== Ppp3cb (Serine/threonine-protein phosphatase 2B catalytic subunit beta isoform), Mus musculus ==

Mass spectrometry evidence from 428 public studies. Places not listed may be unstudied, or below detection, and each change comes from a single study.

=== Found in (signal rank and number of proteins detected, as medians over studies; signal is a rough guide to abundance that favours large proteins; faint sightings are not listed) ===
* midbrain	no. 79 of 5100 (1 study)
* posterior presomitic mesoderm	no. 250 of 7400 (1 study)
* late 2-cell embryo	no. 220 of 5200 (2 studies, 210 to 240)
* late 1-cell embryo	no. 230 of 5200 (2 studies, 230 to 240)
* somites	no. 300 of 7500 (1 study)
* anterior presomitic mesoderm	no. 320 of 7500 (1 study)
* MII oocytes	no. 260 of 5200 (2 studies, 160 to 370)
* γδT17 cells	no. 310 of 6100 (1 study)
* primary neurons	no. 450 of 9200 (1 study)
* dentate gyrus	no. 440 of 4700 (1 study)
* hippocampus	no. 490 of 4100 (48 studies, middle half 330 to 640)
* mixed forebrain culture	no. 490 of 3300 (1 study)
* corpus callosum	no. 620 of 5100 (2 studies, 510 to 720)
* cortex	no. 520 of 3400 (4 studies, 460 to 790)
* striatum	no. 660 of 4900 (10 studies, middle half 290 to 860)
* frontal cortex	no. 610 of 4200 (3 studies, 350 to 920)
* cortico-hippocampal neurons	no. 600 of 3800 (1 study)
* cerebral cortex	no. 640 of 4400 (16 studies, middle half 550 to 1000)
* hippocampal CA pyramidal cell layer	no. 590 of 3800 (1 study)
* cortical neurons	no. 740 of 5200 (8 studies, middle half 580 to 880)
* hippocampal graft (Homo sapiens with Mus musculus)	no. 900 of 7600 (1 study)
* cortical cultures	no. 680 of 4200 (1 study)
* hippocampal neurons	no. 940 of 8000 (1 study)
* brain	no. 720 of 4400 (42 studies, middle half 550 to 1000)
* neuroblastoma tumor	no. 990 of 8200 (2 studies, 900 to 1100)
* cortical GFP-negative cells	no. 750 of 4700 (1 study)
* medial prefrontal cortex	no. 550 of 2400 (1 study)
* kidney glomerulus	no. 1100 of 8800 (1 study)
* hippocampal slice culture	no. 490 of 1800 (1 study)
* olfactory bulb	no. 710 of 3600 (3 studies, 650 to 1100)
* cortical cultures (Mus musculus with Human alphaherpesvirus 1)	no. 760 of 4100 (1 study)
* naive CD4+ T cells	no. 760 of 3800 (3 studies, 700 to 1500)
* cortical neurons (Mus musculus with West Nile virus)	no. 910 of 4800 (1 study)
* rectus femoris muscle	no. 680 of 2700 (1 study)
* hypothalamus	no. 810 of 3600 (8 studies, middle half 320 to 930)
* brainstem	no. 950 of 5000 (2 studies, 400 to 1500)
* gastrocnemius muscle	no. 800 of 3400 (4 studies, 700 to 1100)
* pancreas	no. 1200 of 7400 (2 studies, 820 to 1600)
* prefrontal cortex	no. 1100 of 5600 (4 studies, 500 to 1200)
* neural retina	no. 1100 of 6200 (2 studies, 360 to 1900)
* inhibitory forebrain neurons	no. 880 of 3800 (1 study)
* cultured hippocampal neurons	no. 1000 of 4400 (1 study)
* thalamus	no. 1100 of 5200 (2 studies, 800 to 1500)
* dentate gyrus granule cell layer	no. 1000 of 3700 (1 study)
* nucleus accumbens	no. 690 of 1700 (4 studies, 61 to 740)
* embryonic cerebral cortex	no. 1300 of 6200 (2 studies, 950 to 1700)
* pancreatic epithelial cells	no. 1200 of 5400 (1 study)
* C2C12 cells	no. 1400 of 7200 (1 study)
* cerebellum	no. 1000 of 3600 (11 studies, middle half 840 to 1400)
* neocortex	no. 1200 of 5100 (1 study)
* motor cortex	no. 790 of 2100 (1 study)
* caudate putamen	no. 670 of 1500 (1 study)
* spinal cord macrophages	no. 1600 of 8400 (1 study)
* forebrain excitatory neurons	no. 1200 of 4700 (1 study)
* thymus	no. 1700 of 7800 (3 studies, 1200 to 2900)
* skeletal muscle	no. 1200 of 3600 (11 studies, middle half 1000 to 1700)
* quadriceps muscle	no. 1100 of 3100 (3 studies, 940 to 1300)
* activated CD4+ T cells	no. 1300 of 4400 (1 study)
* C2C12 myotubes	no. 1400 of 5300 (2 studies, 1400 to 1500)
* tibialis anterior muscle	no. 990 of 2400 (2 studies, 790 to 1200)
* mast cells	no. 1600 of 6600 (1 study)
* cytotoxic T cells	no. 1700 of 6600 (5 studies, 850 to 2600)
* spinal cord	no. 1200 of 3400 (4 studies, 990 to 1500)
* spleen T cells	no. 1200 of 3300 (1 study)
* retina	no. 1200 of 3100 (15 studies, middle half 840 to 1300)
* calvarial osteoblasts	no. 1500 of 4800 (1 study)
* medial forebrain bundle	no. 840 of 1500 (1 study)
* ventral tegmental area	no. 1300 of 3200 (1 study)
* right ventricle	no. 1600 of 4900 (3 studies, 1300 to 3500)
* ileum	no. 760 of 1100 (1 study)
* small intestine	no. 1400 of 3800 (2 studies, 420 to 2400)
* astrocytes	no. 1900 of 6800 (2 studies, 1200 to 2600)
* testis	no. 2200 of 8900 (2 studies, 1600 to 2800)
* ventral mesencephalon	no. 900 of 1500 (1 study)
* muscle	no. 1500 of 3500 (2 studies, 1400 to 1500)
* muscle stem cells	no. 2000 of 6900 (1 study)
* marginal zone B cells	no. 1800 of 4900 (1 study)
* splenic marginal zone B cells	no. 1800 of 4900 (1 study)
* colon	no. 2300 of 8200 (4 studies, 1500 to 2800)
* MIN6 cells	no. 1900 of 5600 (2 studies, 1500 to 2300)
* mini-oocytes	no. 2000 of 6000 (1 study)
* activated B cells	no. 2300 of 7800 (2 studies, 1000 to 3500)
* CD4+ T cells	no. 2100 of 6600 (8 studies, middle half 1700 to 2600)
* naive CD8+ T cells	no. 1800 of 4700 (2 studies, 1700 to 1900)
* pericytes	no. 1900 of 5000 (1 study)
* jejunum	no. 2400 of 7600 (2 studies, 790 to 4000)
* subcutaneous adipose tissue	no. 2200 of 6200 (2 studies, 1000 to 3400)
* CD8+ T cells	no. 2300 of 6800 (11 studies, middle half 1800 to 2400)
* natural killer cells	no. 1900 of 4600 (1 study)
* sciatic nerve	no. 2300 of 6700 (4 studies, 2000 to 2400)
* Th2 cells	no. 2400 of 7200 (2 studies, 2300 to 2500)
* T-cell blasts	no. 1800 of 4100 (1 study)
* skeletal muscle fibers	no. 1300 of 1800 (1 study)
* colon (Mus musculus with Citrobacter rodentium)	no. 2000 of 4700 (1 study)
* RAW264.7 cells	no. 2200 of 5300 (3 studies, 2000 to 2900)
* hematopoietic progenitor cells	no. 2500 of 6600 (1 study)
* left ventricle	no. 2100 of 4900 (4 studies, 1100 to 3400)
* circle of Willis	no. 1900 of 4000 (1 study)
* spleen	no. 2600 of 7000 (10 studies, middle half 1800 to 4200)
* T cells	no. 2500 of 6100 (3 studies, 1600 to 2800)
* bone marrow-derived macrophages	no. 2600 of 6300 (6 studies, 1400 to 5300)
* Purkinje cells	no. 1700 of 2600 (1 study)
* microglia	no. 2600 of 6300 (7 studies, 1100 to 3700)
* visceral adipose tissue	no. 2600 of 6300 (2 studies, 1600 to 3600)
* B cells	no. 2700 of 6800 (2 studies, 2300 to 3100)
* NIH-3T3 cells	no. 2600 of 6200 (2 studies, 2500 to 2700)
* lung	no. 2700 of 6500 (10 studies, middle half 1700 to 3500)
* IMG microglial cells	no. 3000 of 7700 (2 studies, 2100 to 3900)
* full-grown oocytes	no. 2200 of 4200 (1 study)
* blood progenitor cells	no. 3200 of 8300 (1 study)
* cardiac outflow tract	no. 2700 of 6200 (1 study)
* embryo	no. 2600 of 5400 (2 studies, 2400 to 2700)
* skin	no. 2600 of 5500 (2 studies, 1300 to 3900)
* Neuro-2a cells	no. 3000 of 7200 (2 studies, 2600 to 3400)
* pancreatic islets	no. 3200 of 8500 (2 studies, 1700 to 4800)
* gastruloids	no. 2500 of 5000 (1 study)
* pluripotent stem cells	no. 3000 of 7000 (1 study)
* embryonic stem cells	no. 2700 of 5600 (11 studies, middle half 1900 to 3100)
* MH22a cells	no. 2900 of 6300 (1 study)
* BV-2 cells	no. 3100 of 7100 (2 studies, 1800 to 4300)
* brown adipose tissue	no. 2500 of 4700 (5 studies, 1600 to 4000)
* head	no. 2800 of 5800 (1 study)
* lymph node T cells	no. 3100 of 7000 (1 study)
* reprogrammed hepatocytes	no. 2300 of 3800 (1 study)
* activated splenocytes	no. 2700 of 5000 (1 study)
* subcutaneous white adipose tissue	no. 2900 of 5900 (2 studies, 2300 to 3500)
* spleen B cells	no. 3000 of 5900 (2 studies, 2600 to 3300)
* induced regulatory T cells	no. 2500 of 3800 (1 study)
* forebrain	no. 2700 of 4700 (2 studies, 710 to 4800)
* retinal progenitor cells	no. 2800 of 4700 (1 study)
* peritoneal macrophages	no. 3300 of 6800 (1 study)
* heart	no. 2900 of 5200 (6 studies, 1400 to 3600)
* immortalized bone marrow-derived macrophages	no. 2900 of 5100 (3 studies, 2700 to 2900)
* gonadal adipose tissue	no. 3300 of 6400 (1 study)
* bone marrow pro/pre-B cells	no. 2700 of 4200 (1 study)
* preMegE bone marrow progenitors	no. 2800 of 4200 (1 study)
* preosteoclasts	no. 3200 of 5600 (1 study)
* intestine	no. 3800 of 7800 (2 studies, 3600 to 4000)
* neural progenitor cells	no. 2900 of 4600 (2 studies, 1400 to 4500)
* embryo head	no. 3700 of 7400 (1 study)
* cardiomyocytes	no. 3300 of 5800 (2 studies, 3200 to 3400)
* AML cells	no. 3300 of 5600 (1 study)
* adipose tissue	no. 3600 of 6500 (1 study)
* preCFU-E bone marrow progenitors	no. 3000 of 4400 (1 study)
* kidney tubules	no. 3500 of 6100 (2 studies, 3200 to 3800)
* splenic red pulp macrophages	no. 3600 of 6400 (1 study)
* thoracic aorta	no. 4000 of 7900 (1 study)
* kidney	no. 3800 of 7000 (6 studies, 2400 to 5700)
* spinal cord stem cell cultures	no. 4000 of 7700 (1 study)
* calvaria	no. 3100 of 4600 (1 study)
* cultured microglia	no. 3800 of 7000 (1 study)
* embryonic fibroblasts	no. 3700 of 6500 (13 studies, middle half 2200 to 4400)
* tenocytes	no. 3600 of 6200 (1 study)
* stomach	no. 4000 of 7700 (3 studies, 3700 to 4400)
* fibroblasts	no. 3700 of 6400 (2 studies, 3200 to 4200)
* paw skin	no. 3900 of 6900 (2 studies, 3800 to 3900)
* BMA3.1A7 cells	no. 3500 of 5500 (1 study)
* primary myoblasts	no. 3600 of 6000 (1 study)
* Th17 cells	no. 3600 of 6000 (1 study)
* bone marrow	no. 4100 of 7600 (2 studies, 3900 to 4200)
* liver	no. 3900 of 7000 (10 studies, middle half 3400 to 4300)
* Hoxb8 progenitor cells	no. 3200 of 4800 (1 study)
* large intestine	no. 4000 of 7300 (1 study)
* hepatoma cells	no. 4400 of 8600 (1 study)
* peritoneal exudate cells	no. 3300 of 4700 (1 study)
* heart left ventricle	no. 3400 of 5000 (1 study)
* Hepa 1-6 cells	no. 4200 of 7800 (1 study)
* J774A.1 cells	no. 3700 of 5900 (1 study)
* lung fibroblasts	no. 4100 of 7100 (1 study)
* dorsal root ganglion	no. 4600 of 8800 (2 studies, 4500 to 4700)
* left atrium	no. 3800 of 5500 (1 study)
* LM3 cells	no. 3900 of 5800 (1 study)
* right atrium	no. 3800 of 5500 (1 study)
* cortical astrocytes	no. 4100 of 6500 (1 study)
* lung tumor	no. 3900 of 5500 (1 study)
* CGR8 cells	no. 4200 of 6000 (1 study)
* diaphragm	no. 4200 of 6100 (1 study)
* ovary	no. 4900 of 7900 (1 study)
* N9 microglia	no. 4400 of 6300 (1 study)
* gonadal white adipocytes	no. 5000 of 7600 (1 study)
* B16-F10 cells	no. 5100 of 7400 (1 study)

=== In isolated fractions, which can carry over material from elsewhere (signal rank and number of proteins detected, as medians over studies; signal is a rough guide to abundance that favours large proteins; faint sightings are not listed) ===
* striatum, synaptosomes	no. 250 of 7800 (1 study)
* hippocampus, cytosol	no. 280 of 7800 (1 study)
* cortical neuron neurites, neurites	no. 250 of 4500 (1 study)
* brain, synaptoneurosomes	no. 260 of 4300 (1 study)
* cerebral cortex, cytosol	no. 440 of 8200 (1 study)
* hippocampus, P2 membrane fraction	no. 370 of 2900 (1 study)
* hippocampus, soluble fraction	no. 300 of 1500 (1 study)
* cerebral cortex, synaptosomes	no. 630 of 6400 (2 studies, 590 to 660)
* cortical neuron soma, soma	no. 610 of 5800 (1 study)
* cerebral cortex, synaptic fraction	no. 340 of 1700 (1 study)
* hippocampus, FACS-sorted mossy fiber synaptosomes	no. 420 of 2400 (1 study)
* hippocampus, synaptosomes	no. 600 of 3900 (6 studies, 310 to 910)
* cortical cultures, culture medium (Mus musculus with Human alphaherpesvirus 1)	no. 500 of 2600 (1 study)
* retina, membranes	no. 740 of 4200 (1 study)
* cortical cultures, culture medium	no. 570 of 2500 (1 study)
* gastrocnemius muscle, soluble fraction	no. 760 of 4300 (1 study)
* synaptosomes	no. 690 of 3000 (1 study)
* cerebral cortex, synaptoneurosomes	no. 1200 of 8600 (1 study)
* frontal cortex, synaptosomes	no. 800 of 3100 (1 study)
* striatum synaptosomes, synaptosomes	no. 720 of 2500 (1 study)
* C2C12 cells, cytoplasm	no. 1200 of 6900 (1 study)
* brain, mitochondria	no. 850 of 3100 (1 study)
* inferior colliculus, synaptosome-enriched P2 fraction	no. 1100 of 4700 (1 study)
* bone marrow neutrophils, neutrophil extracellular traps	no. 1400 of 4600 (1 study)
* bone marrow, cytoplasm	no. 1800 of 7300 (1 study)

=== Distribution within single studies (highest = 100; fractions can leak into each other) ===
* brain 100, kidney 40, liver 39
* spleen 100, thymus 70, lung 38
* late 1-cell embryo 100, 4-cell embryo 88, late 2-cell embryo 88, MII oocytes 42, down to blastocyst 28
* hippocampus 100, cerebral cortex 91, cerebellum 42
* brain 100, liver 23, kidney 20
* brain 100, skeletal muscle 60, gonadal adipose tissue 27, subcutaneous white adipose tissue 24, down to heart 11
* dorsal spinal cord 100, sciatic nerve 61, paw skin 26, dorsal root ganglion 22
* fractions of neural stem cells: cytosol 100, whole 62, nucleus 20
* hippocampus 100, frontal cortex 86, septum 74, olfactory bulb 63, down to cerebellum 39

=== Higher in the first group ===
* high-fat diet vs normal chow diet, in interscapular brown adipose tissue of mice: 1.4x (n=4)
* Lsd1 knockout vs wild type, in mouse CCE embryonic stem cells: 1.3x (n=4)
* Lrrc58 siRNA A vs scramble siRNA, in primary hepatocytes isolated from mouse liver, cultured: 1.3x (n=5)
* LPS (6 h) vs untreated, in immortalized mouse macrophages (wild type): 3.1x (n=3)
* LPS (6 h) vs untreated, in MARCKS knockout cells, in immortalized mouse macrophages with CRISPR MARCKS knockout: 4x (n=3)
* LPS (24 h) vs untreated, in MARCKS knockout cells, in immortalized mouse macrophages with CRISPR MARCKS knockout: 3.8x (n=3)
* late 1-cell embryo vs MII oocyte, in mouse oocytes and preimplantation embryos: 2.4x (n=3)
* obese-mouse adipocyte EVs (ultracentrifugation) vs vehicle, in SILAC heavy-labelled mouse MIN6 insulinoma cells: 1.7x (n=4)
* 4F mini-oocytes (day 21) vs in vivo fully grown oocytes, in oocyte-like cells (mini-oocytes) induced in culture from mouse embryonic stem cells vs fully grown oocytes collected from ovaries of mice: 1.7x (n=3)
* E15.5 vs E14, in neocortex lysate of CD-1 mice: 1.7x (n=3)
* E17 vs E15.5, in polysome fraction from neocortex of CD-1 mice: 1.9x (n=3)
* exercise training vs sedentary, in triceps muscle of mice: 2.8x (n=5)

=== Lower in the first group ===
* anti-IgM + anti-CD40 + IL-4 (40 h) vs naive, in B cells purified from lymph nodes of adult C57BL/6 mice: 1.6x (n=3)
* anti-IgM + IL-4 (40 h) vs naive, in B cells purified from lymph nodes of adult C57BL/6 mice: 1.7x (n=3)
* quizartinib (24 h) vs untreated, in mouse Ba/F3 cells expressing FLT3-ITD with the insertion in the juxtamembrane domain: 1.6x (n=4)
* aged vs postnatal day 25, in brain of mice: 2.4x (n=3)
* CD3/CD28 activation for 48 h vs non-stimulated, empty vector, in primary CD4+ T cells from mice transduced with an empty vector: 1.5x (n=4)
* CD3/CD28 stimulation for 48 h vs not stimulated, Foxk1 knockout, in CD8+ T cells from wild-type mice: 2.5x (n=4)
* CYLD-deficient vs wild-type, day 4 of reprogramming, in mouse embryonic fibroblasts and early iPSC colonies during reprogramming with Yamanaka factors: 1.8x (n=3)
* day 3 vs day 0 of reprogramming, wild-type, in mouse embryonic fibroblasts and early iPSC colonies during reprogramming with Yamanaka factors: 1.9x (n=3)
* day 3 vs day 0 of reprogramming, CYLD-deficient, in mouse embryonic fibroblasts and early iPSC colonies during reprogramming with Yamanaka factors: 1.8x (n=3)
* COX10 knockout vs wild type, in gastrocnemius muscle of adult male mice: 2.1x (n=3)
* heterozygous Chchd10 mutant knock-in vs wild type, in heart tissue of mice: 1.3x (n=4)
* chronic restraint stress vs no stress, both on Western diet, in hippocampus of adult male C57BL/6 mice: 1.6x (n=8)
* 4 weeks vs 1 week of age, in kidney of C57BL/6J mice: 1.7x (n=10)
* lanifibranor (30 mg/kg, 21 days) vs vehicle, in liver of female Lal-/- (lysosomal acid lipase-deficient) mice: 1.7x (n=4)
* 24 h activation with anti-CD3/CD28 vs resting, young mice, in naive CD4+ T cells purified from spleens of mice: 2.1x (n=3)
* postnatal day 15 vs day 10, in oocytes isolated from mouse ovaries: 2.2x (n=6)
* zygotene vs leptotene spermatocytes, in sorted male germ cells from mouse testis: 2x (n=3)
* early pachytene vs zygotene spermatocytes, in sorted male germ cells from mouse testis: 1.5x (n=3)
* glutamatergic neuron-specific Fbxo7 knockout vs wild type, in synaptic membrane fraction from striatum of mice: 1.7x (n=3)

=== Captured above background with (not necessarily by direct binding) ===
* microcystin-LR beads vs empty beads, double knockout cells, in microcystin-LR bead pull-downs from mouse embryonic fibroblasts: 2.7x (n=3)

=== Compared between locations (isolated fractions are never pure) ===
* MoVes vs small EVs, in extracellular vesicles from mouse 4T1 breast cancer cells: 2.1x higher (n=3)
* pericentric heterochromatin vs whole nuclei, brain, in Mus musculus brain: quantified only in brain nuclei (n=3)
* isolated brain endothelial cells vs full brain tissue, in Mus musculus: 35x lower (n=4)
* cerebellum vs frontal cortex, in Mus musculus: 2.3x lower (n=8)
* dentate gyrus granule cells vs CA pyramidal cells, in Mus musculus: 1.7x lower (n=2)
* dorsal spinal cord vs dorsal root ganglia, in Mus musculus: 4.6x higher (n=6)
* kidney vs brain, in Mus musculus: 2.5x lower (n=2)
* kidney vs brain, in Mus musculus: 5.1x lower (n=2)
* liver vs brain, in Mus musculus: 2.6x lower (n=2)
* liver vs brain, in Mus musculus: 4.3x lower (n=2)
* lung vs kidney, in Mus musculus: quantified only in lung (n=3)
* nucleus vs whole cell input, in mouse neural stem cells: 3x lower (n=4)
* nucleus vs cytosol, in mouse neural stem cells: 5x lower (n=4)
* outer nuclear layer vs photoreceptor segments, in control mice, in Mus musculus: 8.5x lower (n=6)
* thymus vs spleen, in Mus musculus: 1.6x lower (n=3)

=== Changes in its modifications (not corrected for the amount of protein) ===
* S472 phosphorylation (P48453): P301S (PS19) tauopathy model vs wild type, in brain (anterior left hemisphere) of mice: 1.9x lower (n=4)
* S472 phosphorylation (P48453): pilocarpine-induced status epilepticus vs mock treatment, both 4 h after, diazepam given to both, in hippocampus of adult male C57BL/6N mice: 2.4x higher (n=4)
* S472 phosphorylation (P48453): pilocarpine-induced status epilepticus vs mock treatment, 4 h, both given diazepam, in hippocampus of adult male C57BL/6N mice: 5x higher (n=4)
* S479 phosphorylation (P48453): enalapril and metoprolol vs saline, in sham-operated mice, in left ventricle tissue of adult mice: 2.9x lower (n=6)
* S479 phosphorylation (P48453): high KCl (56 mM, 5 min) vs low KCl (5.6 mM, 5 min), in cultured hippocampal neurons from mouse embryos (DIV21): 1.7x higher (n=4)
* S479 phosphorylation (P48453): 450 mOsm/l medium vs 350 mOsm/l control, both at 37 °C, in quiescent primary lung fibroblasts from mice, grown to confluence in culture: 1.4x lower (n=2)
* S479 phosphorylation (P48453): 32 °C vs 37 °C, both in 350 mOsm/l medium, in quiescent primary lung fibroblasts from mice, grown to confluence in culture: 1.6x lower (n=2)